# Homo sapiens CALR3 Calreticulin-3

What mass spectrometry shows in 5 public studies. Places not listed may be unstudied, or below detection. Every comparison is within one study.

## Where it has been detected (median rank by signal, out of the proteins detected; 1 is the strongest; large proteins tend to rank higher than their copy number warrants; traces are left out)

- testis [no. 3200 of 5700 (1 study)]
- TT cells [no. 3900 of 8100 (1 study)]
- sperm [no. 3300 of 5000 (3 studies, 2500 to 5200)]